== Mus musculus Gstt3 (Glutathione S-transferase theta-3) ==

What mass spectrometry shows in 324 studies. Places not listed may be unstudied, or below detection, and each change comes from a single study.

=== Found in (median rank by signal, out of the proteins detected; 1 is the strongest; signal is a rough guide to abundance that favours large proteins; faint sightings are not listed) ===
• large intestine: no. 500 of 7300 (1 study)
• Paneth cells: no. 420 of 4600 (1 study)
• Paneth cells (Mus musculus with Salmonella enterica): no. 420 of 4600 (1 study)
• round spermatids: no. 560 of 6100 (2 studies, 540 to 570)
• type II pneumocytes: no. 300 of 1600 (1 study)
• prostate: no. 450 of 3100 (2 studies, 390 to 510)
• alveolar type 2 cells: no. 520 of 3700 (1 study)
• pancreas: no. 730 of 7000 (3 studies, 630 to 1600)
• liver: no. 660 of 4600 (92 studies, middle half 510 to 890)
• adipose tissue: no. 820 of 6500 (1 study)
• sperm: no. 680 of 4200 (3 studies, 630 to 1100)
• small intestine: no. 820 of 6000 (2 studies, 560 to 1100)
• stomach: no. 960 of 7700 (3 studies, 510 to 1400)
• gastric epithelial cells: no. 810 of 4400 (1 study)
• proximal colon: no. 970 of 5900 (1 study)
• distal colon: no. 1000 of 6000 (1 study)
• LM3 cells: no. 1000 of 5800 (1 study)
• kidney: no. 1000 of 5100 (27 studies, middle half 620 to 1200)
• gonadal adipose tissue: no. 1100 of 6400 (1 study)
• midbrain: no. 1000 of 5100 (1 study)
• γδT17 cells: no. 1100 of 6100 (1 study)
• lacrimal gland: no. 560 of 1500 (1 study)
• trachea: no. 530 of 1300 (1 study)
• cortical thymic epithelial cells: no. 810 of 2900 (1 study)
• submandibular gland: no. 940 of 3900 (1 study)
• colon: no. 890 of 3400 (11 studies, middle half 860 to 1400)
• cecum: no. 1000 of 4200 (1 study)
• lung: no. 1200 of 5700 (19 studies, middle half 930 to 1600)
• glomeruli: no. 1600 of 9700 (1 study)
• lung tumor: no. 1200 of 5500 (1 study)
• intestine: no. 1400 of 7600 (3 studies, 1400 to 2900)
• sublingual gland: no. 1000 of 3900 (1 study)
• kidney (Mus musculus with Mouse kidney parvovirus): no. 780 of 2100 (1 study)
• tendon: no. 1100 of 3600 (1 study)
• subcutaneous adipose tissue: no. 1700 of 8700 (1 study)
• calvarial osteoblasts: no. 1300 of 4800 (1 study)
• forebrain: no. 1600 of 7600 (1 study)
• primary hepatocytes: no. 1400 of 4900 (2 studies, 930 to 1800)
• visceral adipose tissue: no. 1900 of 8700 (1 study)
• testis: no. 1400 of 5200 (9 studies, middle half 960 to 2100)
• subcutaneous white adipose tissue: no. 1600 of 6100 (3 studies, 1000 to 2000)
• jejunum: no. 1700 of 6700 (2 studies, 1300 to 2000)
• intestinal epithelial cells: no. 1800 of 7300 (1 study)
• aorta: no. 1300 of 3600 (5 studies, 850 to 2000)
• intestinal organoids: no. 1300 of 3600 (2 studies, 1200 to 1400)
• pancreatic cancer organoids: no. 1500 of 5100 (1 study)
• ileum: no. 1700 of 6100 (1 study)
• small mesenteric artery: no. 700 of 1100 (1 study)
• cerebrospinal fluid: no. 1100 of 2500 (2 studies, 770 to 1400)
• paw skin: no. 1900 of 6900 (2 studies, 1600 to 2200)
• kidney tubules: no. 1800 of 6100 (2 studies, 1400 to 2100)
• TtT/GF cells: no. 1000 of 2000 (1 study)
• colon crypt stem cells: no. 980 of 1600 (1 study)
• circle of Willis: no. 1600 of 4000 (1 study)
• intestinal crypts: no. 1600 of 4100 (1 study)
• bEnd.3 cells: no. 1900 of 5300 (2 studies, 1700 to 2100)
• epididymal white adipose tissue: no. 2000 of 5500 (4 studies, 1300 to 2600)
• colon epithelial cells: no. 2000 of 5800 (4 studies, 1100 to 3100)
• muscle: no. 1600 of 3500 (1 study)
• lung fibroblasts: no. 2300 of 7100 (1 study)
• spleen: no. 2500 of 8100 (7 studies, 1300 to 5400)
• hepatocytes: no. 2000 of 5300 (4 studies, 1300 to 2200)
• aortic root: no. 1400 of 2400 (1 study)
• thalamus: no. 2700 of 8800 (1 study)
• right atrium: no. 2200 of 5500 (2 studies, 1600 to 2800)
• podocytes: no. 1700 of 3500 (1 study)
• Hoxb8-derived macrophages: no. 2200 of 5100 (2 studies, 1900 to 2400)
• left atrium: no. 2200 of 5300 (2 studies, 1800 to 2700)
• gonadal white adipocytes: no. 2700 of 7600 (1 study)
• Y1 cells: no. 1800 of 3400 (1 study)
• brain endothelial cells: no. 2200 of 4900 (4 studies, 1400 to 2500)
• astrocytes: no. 2600 of 6800 (2 studies, 1900 to 3300)
• sciatic nerve: no. 2700 of 6700 (4 studies, 2100 to 3800)
• retina: no. 2500 of 5900 (4 studies, 1700 to 4000)
• heart: no. 2300 of 4700 (10 studies, middle half 2000 to 2700)
• brown adipose tissue: no. 2500 of 5300 (6 studies, 1900 to 2800)
• neural retina: no. 2500 of 5300 (1 study)
• reprogrammed hepatocytes: no. 2100 of 3800 (1 study)
• T cells: no. 3000 of 7400 (1 study)
• pericytes: no. 2600 of 5000 (1 study)
• glomerulus: no. 2300 of 4100 (4 studies, 1100 to 3200)
• E0771 cells: no. 2800 of 6000 (1 study)
• dorsal root ganglion: no. 3500 of 8800 (2 studies, 2800 to 4300)
• diaphragm: no. 3000 of 6100 (1 study)
• Ba/F3 cells: no. 2800 of 5300 (2 studies, 2000 to 3600)
• glomerular endothelial cells: no. 2400 of 4000 (1 study)
• hematopoietic progenitor cells: no. 3200 of 6600 (1 study)
• hippocampus: no. 3300 of 6800 (3 studies, 2600 to 4900)
• thymus: no. 3600 of 7900 (2 studies, 2600 to 4500)
• left ventricle: no. 2800 of 5000 (2 studies, 2200 to 3400)
• right ventricle: no. 2800 of 4800 (2 studies, 2400 to 3200)
• soleus muscle: no. 2800 of 5000 (3 studies, 1900 to 3100)
• CD8+ T cells: no. 3500 of 7400 (2 studies, 1600 to 5300)
• hypothalamus: no. 3200 of 6000 (5 studies, 1600 to 3500)
• immortalized bone marrow-derived macrophages: no. 3400 of 6300 (1 study)
• quadriceps muscle: no. 2900 of 4700 (2 studies, 2100 to 3700)
• thoracic aorta: no. 3800 of 7900 (1 study)
• nucleus pulposus: no. 2800 of 4300 (1 study)
• nucleus accumbens: no. 3200 of 5400 (1 study)
• brain: no. 3600 of 6600 (17 studies, middle half 2600 to 4100)
• peritoneal macrophages: no. 3600 of 6800 (1 study)
• heart left ventricle: no. 2900 of 4200 (1 study)
• colon epithelium (Mus musculus with Citrobacter rodentium): no. 3500 of 6300 (1 study)
• small intestine epithelium: no. 3100 of 4900 (1 study)
• NIH-3T3 cells: no. 3200 of 4900 (1 study)
• bone marrow: no. 4000 of 7600 (2 studies, 2400 to 5500)
• ovary: no. 3900 of 6900 (2 studies, 3700 to 4000)
• liver sinusoidal endothelial cells: no. 3900 of 6500 (1 study)
• kidney glomerulus: no. 4500 of 8800 (1 study)
• cortex: no. 3900 of 6700 (1 study)
• spinal cord stem cell cultures: no. 3400 of 4900 (1 study)
• embryonic fibroblasts: no. 4000 of 6600 (8 studies, middle half 2800 to 4300)
• cerebellum: no. 4000 of 6500 (4 studies, 2800 to 4600)
• pancreatic islets: no. 3700 of 5500 (1 study)
• bone marrow-derived macrophages: no. 4000 of 6400 (2 studies, 3800 to 4200)
• BV-2 cells: no. 4800 of 8100 (1 study)
• microglia: no. 4900 of 8300 (2 studies, 4200 to 5600)
• MutuDC cells: no. 4400 of 6400 (1 study)
• activated B cells: no. 5100 of 7800 (2 studies, 4900 to 5300)
• embryo head: no. 5100 of 7400 (1 study)
• IMG microglial cells: no. 5700 of 8100 (1 study)

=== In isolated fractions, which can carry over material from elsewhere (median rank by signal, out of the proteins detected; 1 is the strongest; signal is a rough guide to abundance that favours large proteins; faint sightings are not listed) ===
• liver, nuclear extract: no. 270 of 6500 (1 study)
• liver, cytoplasm: no. 350 of 6600 (1 study)
• brain endothelial cells, extracellular vesicles: no. 350 of 4900 (1 study)
• primary hepatocytes, culture medium: no. 290 of 2900 (1 study)
• tail tendon, soluble fraction: no. 320 of 2600 (1 study)
• kidney, nuclear extract: no. 610 of 7200 (1 study)
• liver, post-nuclear supernatant: no. 660 of 3800 (1 study)
• lung, nuclear extract: no. 1100 of 7400 (1 study)
• lung, extracellular vesicles: no. 850 of 3600 (1 study)
• liver, membranes: no. 840 of 3500 (1 study)
• intestinal organoids, mitochondria: no. 790 of 2700 (1 study)

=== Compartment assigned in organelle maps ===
• cytoplasm: liver

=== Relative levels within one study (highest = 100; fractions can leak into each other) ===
• left atrium 100, right atrium 100, left ventricle 31, right ventricle 31
• liver 100, kidney 48, brain 9
• kidney 100
• liver 100, kidney 62, brain 15
• kidney 100, stomach 94, large intestine 90, lung 87, down to skeletal muscle 10

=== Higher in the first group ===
• primary B cells from mouse lymph nodes | activated vs naive | quantified only in Activated control (n=3)
• splenic CD23+ B cells from mice, purified and stimulated in vitro | TLR9 ligand added vs none, in wild-type B cells stimulated with anti-IgM and anti-CD40 | 1.7× (n=4)
• splenic CD23+ B cells from mice, purified and stimulated in vitro | TLR9 ligand added vs none, in Rock1 knockout B cells stimulated with anti-IgM and anti-CD40 | 1.6× (n=4)
• B cells purified from lymph nodes of adult C57BL/6 mice | anti-CD40 + IL-4 (40 h) vs naive | 34× (n=3)
• B cells purified from lymph nodes of adult C57BL/6 mice | anti-IgM (40 h) vs naive | 52× (n=3)
• B cells purified from lymph nodes of adult C57BL/6 mice | anti-IgM + anti-CD40 (40 h) vs naive | 46× (n=3)
• B cells purified from lymph nodes of adult C57BL/6 mice | anti-IgM + anti-CD40 + IL-4 (40 h) vs naive | 110× (n=3)
• B cells purified from lymph nodes of adult C57BL/6 mice | anti-IgM + IL-4 (40 h) vs naive | 82× (n=3)
• brain of C57BL/6J mice | 4 weeks vs 1 week of age | 2.1× (n=9)
• primary CD4+ T cells from mice transduced with a Foxk1 vector vs primary CD4+ T cells from mice transduced with an empty vector | FOXK1 overexpression vs empty vector, both activated with CD3/CD28 for 24 h | 1.6× (n=4)
• primary CD4+ T cells from mice transduced with a Foxk1 vector vs primary CD4+ T cells from mice transduced with an empty vector | FOXK1 overexpression vs empty vector, both activated with CD3/CD28 for 48 h | 1.6× (n=4)
• primary CD4+ T cells from mice transduced with an empty vector | CD3/CD28 activation for 24 h vs non-stimulated, empty vector | 1.7× (n=4)
• primary CD4+ T cells from mice transduced with an empty vector | CD3/CD28 activation for 48 h vs non-stimulated, empty vector | 2.5× (n=4)
• corpus callosum of mice | lysolecithin lesion at 14 dpi vs no injection | 1.6× (n=5)
• immortalized adult-derived mouse microglial (IMG) cells | LPS (24 h) vs untreated, in wild type cells | 1.6× (n=3)
• mini-gut organoids grown from mouse Lgr5+ intestinal stem cells in Matrigel | differentiated enterocyte-like state (Wnt inhibition with IWP-2) vs crypt-like state (Wnt stimulation with CHIR99021) | 2.1× (n=3)
• mini-gut organoids grown in Matrigel from mouse Lgr5+ intestinal stem cells | differentiated (Wnt inhibition, IWP-2) vs crypt-like (Wnt stimulation, CHIR99021) | 2× (n=3)
• small intestinal organoids from VillinCreER T2 Cdk8 flox/flox Cdk19 knockout mice | 4-OHT-induced Cdk8 deletion (Cdk8/19 knockout) vs ethanol vehicle | 1.6× (n=3)
• kidney of C57BL/6J mice | 4 weeks vs 1 week of age | 2.2× (n=10)
• liver of C57BL/6J mice | 4 weeks vs 1 week of age | 6.1× (n=10)
• liver of mice | Suox knockout vs wild type | 1.8× (n=5)
• quiescent primary lung fibroblasts from mice, grown to confluence in culture | 450 mOsm/l medium vs 350 mOsm/l control, both at 37 °C | 1.6× (n=2)
• quiescent primary lung fibroblasts from mice, grown to confluence in culture | 32 °C vs 37 °C, both in 350 mOsm/l medium | 1.4× (n=2)
• mouse macrophages in culture | Neisseria OMVs (50 µg/mL, 24 h) vs PBS | 1.6× (n=3)
• MutuDC dendritic cell line from mouse | CpG vs mock | 5.7× (n=3)
• primary hepatocytes isolated from liver of adult male C57BL/6NTac mice and 2D-cultured vs liver of adult male C57BL/6NTac mice | 24 h 2D culture of primary hepatocytes vs whole liver | 1.8× (n=8)
• sciatic nerve of C57BL/6J mice | 14-week-old vs 4-week-old females | 1.7× (n=3)
• sorted male germ cells from mouse testis | early pachytene vs zygotene spermatocytes | 5.1× (n=3)
• sorted male germ cells from mouse testis | early diplotene vs late pachytene spermatocytes | 2.3× (n=3)
• spleen of C57BL/6J mice | 4 weeks vs 1 week of age | 1.6× (n=10)

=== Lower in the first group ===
• splenic follicular B cells from mice, sorted and activated in culture with anti-IgM and IL-4 for 24 h | Myc knockout vs control | 1.8× (n=3)
• aorta of Ldlr-deficient mice | high-fat diet vs regular chow diet, 6 months | 1.7× (n=4)
• cochleae of male BALB/c mice vs cochleae of adult male BALB/c mice | neonatal vs normal-hearing adult | quantified only in Normal adult (n=3)
• isolated colonic epithelial cells of mice | epithelial Dhps deletion vs floxed control, both infected with Citrobacter rodentium | 2.4× (n=3)
• EpCAM+ colonic epithelial cells sorted from distal colon of C57BL/6 mice | wild-type C. rodentium-attached cells (6 dpi) vs uninfected | 4.1× (n=3)
• EpCAM+ colonic epithelial cells sorted from distal colon of C57BL/6 mice | CRM12 C. rodentium-attached cells (6 dpi) vs uninfected | 3.6× (n=3)
• EpCAM+ colonic epithelial cells sorted from distal colon of C57BL/6 mice | C. rodentium-attached vs non-attached cells, CRM12 infection at 6 dpi | 1.5× (n=3)
• mouse embryonic fibroblasts and early iPSC colonies during reprogramming with Yamanaka factors | CYLD-deficient vs wild-type, day 3 of reprogramming | 2× (n=3)
• mouse embryonic fibroblasts and early iPSC colonies during reprogramming with Yamanaka factors | CYLD-deficient vs wild-type, day 4 of reprogramming | 2.3× (n=3)
• immortalized mouse embryonic fibroblasts | Clpp knockout plus Lonp1 knockdown vs control | quantified only in control (n=3)
• immortalised bone marrow-derived macrophages (iBMDM) from mice, control sgRNA | LPS (12 h) vs untreated | 1.9× (n=4)
• intestinal epithelial cells isolated from the colon of mice | wild-type Citrobacter rodentium infection vs uninfected | 1.8× (n=2)
• kidney of adult mice | unilateral ureteral obstruction vs sham operation | 2.4× (n=5)
• Lin-negative leukemia stem cells sorted from spleens of leukemic mice | Slc6a6 (TauT) knockout vs wild type | 1.7× (n=5)
• mitochondria isolated from liver of adult C3H/HeJ mice | DEN-induced tumor vs saline-treated liver | 2× (n=8)
• liver of C57BL/6N-background mice | Apc/Smad4 intestinal cancer cachexia vs wild-type littermates, females | 1.6× (n=2)
• liver of C57BL/6N-background mice | Apc/Smad4 intestinal cancer cachexia vs wild-type littermates, males | 1.4× (n=2)
• liver of BALB/c nude mice | SEKI melanoma xenograft cachexia vs tumour-free controls, females | 1.4× (n=2)
• liver of mice | CDAHFD vs regular chow | 1.8× (n=6)
• livers of adult female mice after 24 h fasting | hepatocyte Tsc1 knockout with RagA GTP vs wild type | 1.3× (n=4)
• liver of mice | advanced NASH (fibrotic) vs normal | 2.9× (n=8)
• liver of mice | liver-specific Lonp1 knockout vs wild type | 1.6× (n=3)
• liver of mice | with gut microbiota vs germ-free, both fed echium oil diet | 1.6× (n=5)
• lung tissue of mice | bleomycin vs saline, in Vcan heterozygous mice | 2.2× (n=3)
• lung of adult C57BL/6J mice | bleomycin (21 days) vs PBS, in wild type | 1.4× (n=3)
• cultured primary mouse mast cells | IL-4 vs untreated | 1.8× (n=4)
• cultured primary mouse mast cells | IL-4 and IL-33 vs untreated | 2× (n=4)
• cultured primary mouse mast cells | IgE, IL-4 and IL-33 vs untreated | 1.9× (n=4)
• back skin of adult mice | imiquimod with vehicle gel vs vehicle gel only | 1.6× (n=6)
• subcutaneous white adipose tissue of adult male C57BL/6 mice | high-fat diet vs control diet | 1.6× (n=6)
• testis of 11-month-old male mice | human aromatase overexpression (AROM+) vs wild type | 1.6× (n=3)
• testis of six-week-old male C57 mice | NHWD870 (4 mg/kg, 3 weeks) vs untreated | 1.5× (n=3)
• visceral white adipose tissue of adult male C57BL/6 mice | high-fat diet vs control diet | 2.6× (n=6)
• visceral white adipose tissue of adult male C57BL/6 mice | high-fat diet in low responders vs control diet | 1.7× (n=6)

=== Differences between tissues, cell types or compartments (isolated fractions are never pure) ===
• Mus musculus | isolated brain endothelial cells vs full brain tissue | 2× higher (n=4)
• Mus musculus | kidney vs brain | 5.4× higher (n=2)
• Mus musculus | kidney vs brain | 3.9× higher (n=2)
• Mus musculus nuclear extract | kidney vs liver, ZT4 | 2.4× lower (n=3)
• Mus musculus nuclear extract | kidney vs liver, ZT10 | 3.1× lower (n=3)
• heart tissue of mice | left atrium vs left ventricle | 2.5× higher (n=3)
• hepatocytes sorted by CD73 and E-cadherin from mouse liver | lobule layer 8 vs lobule layer 1 | 3.4× lower (n=5)
• Mus musculus | liver vs brain | 11× higher (n=2)
• Mus musculus | liver vs brain | 6.4× higher (n=2)
• Mus musculus membranes | lung vs liver | 20× lower (n=3)
• Mus musculus nuclear extract | lung vs liver, ZT7 | 3.3× lower (n=3)
• Mus musculus nuclear extract | lung vs liver, ZT10 | 11× lower (n=3)
• heart tissue of mice | right atrium vs right ventricle | 3× higher (n=3)
• soleus muscle of mice, dissected into parts | tendon vs muscle-tendon junction | quantified only in tendon (n=4)